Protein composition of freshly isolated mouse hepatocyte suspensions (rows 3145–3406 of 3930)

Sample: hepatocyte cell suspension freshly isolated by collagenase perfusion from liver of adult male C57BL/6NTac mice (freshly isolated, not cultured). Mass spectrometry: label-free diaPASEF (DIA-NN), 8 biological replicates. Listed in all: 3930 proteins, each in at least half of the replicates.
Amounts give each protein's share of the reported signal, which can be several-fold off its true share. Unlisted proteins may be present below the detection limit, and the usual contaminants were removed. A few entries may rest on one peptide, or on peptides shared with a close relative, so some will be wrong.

| gene | share (ppm) | found in |
| --- | --- | --- |
| Azi2 | 13 | 6/8 |
| Gtf2h5 | 13 | 7/8 |
| Gorasp1 | 13 | 8/8 |
| R3hcc1 | 13 | 8/8 |
| Nhlrc2 | 13 | 8/8 |
| Erg | 13 | 8/8 |
| Edc4 | 13 | 8/8 |
| Ttyh2 | 13 | 6/8 |
| Idnk | 13 | 8/8 |
| Ilf3 | 13 | 8/8 |
| Capn2 | 13 | 6/8 |
| Cfl2 | 13 | 7/8 |
| Osbpl8 | 13 | 8/8 |
| Tppp | 13 | 7/8 |
| Cpne2 | 13 | 5/8 |
| Dpy30 | 13 | 7/8 |
| Epdr1 | 13 | 8/8 |
| Oit3 | 13 | 7/8 |
| Sfxn5 | 13 | 6/8 |
| Plaa | 13 | 7/8 |
| Slc27a4 | 13 | 7/8 |
| Mrgbp | 13 | 8/8 |
| Rab4a | 13 | 7/8 |
| Micos13 | 13 | 8/8 |
| Spen | 13 | 8/8 |
| Lin52 | 13 | 8/8 |
| Spry4 | 13 | 8/8 |
| Bbox1 | 13 | 6/8 |
| Cd151 | 13 | 7/8 |
| Rnf125 | 13 | 8/8 |
| Rrp1b | 13 | 8/8 |
| Skic8 | 13 | 8/8 |
| Flad1 | 13 | 8/8 |
| Ecpas | 13 | 6/8 |
| Moxd1 | 13 | 6/8 |
| Zdhhc5 | 13 | 8/8 |
| Maged1 | 13 | 6/8 |
| Agt | 13 | 7/8 |
| Gypc | 13 | 8/8 |
| Mrpl27 | 13 | 8/8 |
| Aprt | 13 | 7/8 |
| Sh3d19 | 13 | 7/8 |
| Pip5k1c | 13 | 5/8 |
| Uba5 | 13 | 8/8 |
| Pard3 | 13 | 8/8 |
| App | 13 | 8/8 |
| S100a8 | 13 | 7/8 |
| Ints6 | 13 | 7/8 |
| Ca8 | 13 | 7/8 |
| Gpatch4 | 13 | 8/8 |
| Ppil1 | 13 | 8/8 |
| Rnf135 | 13 | 7/8 |
| Mt2 | 13 | 8/8 |
| Selenoo | 13 | 8/8 |
| Zfyve16 | 13 | 7/8 |
| Thy1 | 13 | 7/8 |
| Cfh | 13 | 7/8 |
| P01637 | 13 | 6/8 |
| Nubpl | 13 | 8/8 |
| Mtif2 | 13 | 7/8 |
| Nipbl | 13 | 8/8 |
| Dock1 | 13 | 6/8 |
| Gab1 | 13 | 8/8 |
| Plekhg3 | 13 | 8/8 |
| Abraxas2 | 13 | 8/8 |
| Timm17b | 13 | 7/8 |
| Prpf3 | 13 | 8/8 |
| Lmf1 | 13 | 8/8 |
| Shpk | 13 | 7/8 |
| Cpn2 | 12 | 8/8 |
| Apex1 | 12 | 5/8 |
| Golm1 | 12 | 8/8 |
| Snx9 | 12 | 8/8 |
| Adgrg3 | 12 | 7/8 |
| Cotl1 | 12 | 5/8 |
| Jup | 12 | 8/8 |
| Gng2 | 12 | 7/8 |
| Usp36 | 12 | 8/8 |
| Atp6v1d | 12 | 7/8 |
| Ctbs | 12 | 8/8 |
| Ruvbl2 | 12 | 7/8 |
| Tenm3 | 12 | 8/8 |
| Myo1b | 12 | 6/8 |
| Gale | 12 | 7/8 |
| Serpinh1 | 12 | 7/8 |
| Abcf1 | 12 | 8/8 |
| Dido1 | 12 | 8/8 |
| Rab11fip1 | 12 | 8/8 |
| Pla2g15 | 12 | 8/8 |
| Dpm3 | 12 | 8/8 |
| Nrdc | 12 | 8/8 |
| Tapt1 | 12 | 6/8 |
| Jmy | 12 | 6/8 |
| Bpnt2 | 12 | 7/8 |
| Purb | 12 | 8/8 |
| Prelp | 12 | 8/8 |
| P01648 | 12 | 5/8 |
| C8g | 12 | 8/8 |
| Agrn | 12 | 7/8 |
| Slc30a1 | 12 | 8/8 |
| Rpap3 | 12 | 8/8 |
| Tpbgl | 12 | 7/8 |
| Vat1 | 12 | 6/8 |
| Mier3 | 12 | 7/8 |
| Uros | 12 | 8/8 |
| Cd5l | 12 | 7/8 |
| Cuedc2 | 12 | 8/8 |
| Ascc2 | 12 | 8/8 |
| Ajuba | 12 | 8/8 |
| Gemin6 | 12 | 7/8 |
| Tmem33 | 12 | 7/8 |
| Mgmt | 12 | 8/8 |
| Tmx3 | 12 | 8/8 |
| Bche | 12 | 7/8 |
| Hddc3 | 12 | 8/8 |
| Scamp1 | 12 | 8/8 |
| S100a16 | 12 | 7/8 |
| Bod1 | 12 | 8/8 |
| Cgref1 | 12 | 7/8 |
| Stim2 | 12 | 8/8 |
| Ccdc134 | 12 | 8/8 |
| Sdf2 | 12 | 7/8 |
| Nol3 | 12 | 7/8 |
| Casp6 | 12 | 6/8 |
| Adgrf5 | 12 | 8/8 |
| Smg6 | 12 | 8/8 |
| Rbp4 | 12 | 8/8 |
| Mrps21 | 12 | 8/8 |
| Ralbp1 | 12 | 8/8 |
| Junb | 12 | 8/8 |
| Fam241b | 12 | 8/8 |
| Impdh2 | 12 | 7/8 |
| Htra2 | 12 | 6/8 |
| Atg16l1 | 12 | 8/8 |
| Synj1 | 12 | 7/8 |
| Mast3 | 12 | 6/8 |
| Gusb | 12 | 8/8 |
| Mxra7 | 12 | 8/8 |
| Itfg1 | 12 | 8/8 |
| Stx3 | 12 | 5/8 |
| Plbd1 | 11 | 8/8 |
| Pds5a | 11 | 8/8 |
| Lnpk | 11 | 7/8 |
| Ppil3 | 11 | 8/8 |
| Xab2 | 11 | 7/8 |
| Eif2s3y | 11 | 8/8 |
| Tspan7 | 11 | 7/8 |
| Rbx1 | 11 | 8/8 |
| Fam210b | 11 | 8/8 |
| Specc1 | 11 | 8/8 |
| Mrpl38 | 11 | 6/8 |
| Ddx46 | 11 | 7/8 |
| Kiaa0232 | 11 | 8/8 |
| Gtf2e2 | 11 | 8/8 |
| Pom121 | 11 | 8/8 |
| Acnat1 | 11 | 8/8 |
| Slco2b1 | 11 | 8/8 |
| Sema4b | 11 | 8/8 |
| Nudt4 | 11 | 8/8 |
| Casp9 | 11 | 8/8 |
| Wac | 11 | 8/8 |
| Aak1 | 11 | 8/8 |
| Vps37b | 11 | 6/8 |
| Bcam | 11 | 7/8 |
| Cadm4 | 11 | 7/8 |
| Dis3l2 | 11 | 8/8 |
| Med29 | 11 | 8/8 |
| Mat2b | 11 | 6/8 |
| Tut7 | 11 | 8/8 |
| Galm | 11 | 7/8 |
| Vmp1 | 11 | 6/8 |
| Mpp1 | 11 | 8/8 |
| Prpf18 | 11 | 8/8 |
| Pwp1 | 11 | 8/8 |
| Slc4a4 | 11 | 5/8 |
| Arl6ip1 | 11 | 8/8 |
| Mrps17 | 11 | 8/8 |
| Slc38a10 | 11 | 8/8 |
| Fsaf1 | 11 | 8/8 |
| Osbp | 11 | 7/8 |
| Krcc1 | 11 | 7/8 |
| Ncbp2 | 11 | 8/8 |
| Arhgef12 | 11 | 8/8 |
| Pkp4 | 11 | 8/8 |
| Ddx6 | 11 | 8/8 |
| Abcf3 | 11 | 8/8 |
| Arf4 | 11 | 8/8 |
| Phkg2 | 11 | 7/8 |
| Lzts2 | 11 | 7/8 |
| Gpatch1 | 11 | 8/8 |
| Sco2 | 11 | 5/8 |
| Macf1 | 11 | 8/8 |
| Clasrp | 11 | 7/8 |
| H2-Aa | 11 | 6/8 |
| Daxx | 11 | 7/8 |
| Igfbp7 | 11 | 8/8 |
| Proz | 11 | 8/8 |
| Sap18 | 11 | 8/8 |
| Dera | 11 | 7/8 |
| Mrpl15 | 11 | 6/8 |
| Cdk11b | 11 | 8/8 |
| Sh3bgrl2 | 11 | 8/8 |
| Gabpb2 | 11 | 6/8 |
| Arl8b | 11 | 7/8 |
| Psmb9 | 11 | 8/8 |
| Spart | 11 | 8/8 |
| Cep131 | 11 | 6/8 |
| Irs1 | 11 | 8/8 |
| Slk | 11 | 8/8 |
| Huwe1 | 11 | 8/8 |
| Sympk | 11 | 6/8 |
| Rnf5 | 11 | 8/8 |
| Mrtfa | 11 | 8/8 |
| Nif3l1 | 11 | 8/8 |
| Slc39a14 | 11 | 8/8 |
| Ncoa3 | 11 | 5/8 |
| Mthfs | 10 | 7/8 |
| Scnm1 | 10 | 8/8 |
| Tnpo1 | 10 | 7/8 |
| Rcsd1 | 10 | 8/8 |
| U2surp | 10 | 7/8 |
| U2af2 | 10 | 7/8 |
| Psmd12 | 10 | 7/8 |
| Gkap1 | 10 | 8/8 |
| Ing5 | 10 | 8/8 |
| Znf281 | 10 | 8/8 |
| Nt5c3a | 10 | 7/8 |
| Zbtb20 | 10 | 7/8 |
| Aimp2 | 10 | 8/8 |
| Prps1 | 10 | 6/8 |
| Mars1 | 10 | 7/8 |
| Nfx1 | 10 | 7/8 |
| Tmem59 | 10 | 8/8 |
| Paip2b | 10 | 8/8 |
| Mri1 | 10 | 8/8 |
| Ipo4 | 10 | 7/8 |
| Ctcf | 10 | 8/8 |
| Tmed2 | 10 | 8/8 |
| Vwf | 10 | 8/8 |
| Ehmt2 | 10 | 8/8 |
| Fuom | 10 | 7/8 |
| Zc3hc1 | 10 | 8/8 |
| Rsrc1 | 10 | 8/8 |
| Zc3h10 | 10 | 7/8 |
| Slco1a4/Slco1a1 | 10 | 7/8 |
| Vasn | 10 | 7/8 |
| Pgm3 | 10 | 7/8 |
| Actl6a | 10 | 6/8 |
| Rbks | 10 | 7/8 |
| Klc2/Klc4 | 10 | 7/8 |
| Adss2 | 10 | 6/8 |
| Mrpl4 | 10 | 7/8 |
| St3gal1 | 10 | 7/8 |
| Ufl1 | 10 | 7/8 |
| Fam89a | 10 | 7/8 |
| Hykk | 10 | 5/8 |
| Ncoa6 | 10 | 8/8 |
| Rbsn | 10 | 6/8 |
| Taf12 | 10 | 8/8 |
| Krt7 | 9.9 | 8/8 |
| Snrpf | 9.9 | 8/8 |
| Trim14 | 9.9 | 5/8 |